**PIP 40:3**

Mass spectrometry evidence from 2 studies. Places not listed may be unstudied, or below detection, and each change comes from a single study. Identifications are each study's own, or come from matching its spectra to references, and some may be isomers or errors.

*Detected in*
brain (Mus musculus)  1 study
colon (Mus musculus)  1 study
heart (Mus musculus)  1 study
kidney (Mus musculus)  1 study
liver (Mus musculus)  1 study
lung (Mus musculus)  1 study
pancreas (Mus musculus)  1 study
skeletal muscle (Mus musculus)  1 study
small intestine (Mus musculus)  1 study
spleen (Mus musculus)  1 study
stomach (Mus musculus)  1 study
testis (Mus musculus)  1 study
white adipose tissue (Mus musculus)  1 study
embryonic fibroblasts (Mus musculus)  1 study
cerebral cortex (Mus musculus)  1 study

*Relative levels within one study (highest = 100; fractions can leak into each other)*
Mus musculus: spleen 100, brain 76, lung 63, kidney 45, down to pancreas 23

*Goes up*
Mboat7 knockout vs heterozygous, at E11.5, in embryonic brain cortex of C57BL/6N mice: 3.7x (n=3)
Mboat7 knockout vs heterozygous, at E12.5, in embryonic brain cortex of C57BL/6N mice: 2.5x (n=3)
neural-specific (Sox1-Cre) Mboat7 knockout vs Sox1-Cre heterozygous, at E12.5, in embryonic brain cortex of C57BL/6N mice: 2.8x (n=4)
Mboat7 knockout vs heterozygous, at E13.5, in embryonic brain cortex of C57BL/6N mice: 6.1x (n=6)
neural-specific (Sox1-Cre) Mboat7 knockout vs Sox1-Cre heterozygous, at E13.5, in embryonic brain cortex of C57BL/6N mice: 4x (n=3)

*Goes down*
E13.5 vs E12.5, Mboat7 heterozygous, in embryonic brain cortex of C57BL/6N mice: 3.1x (n=3)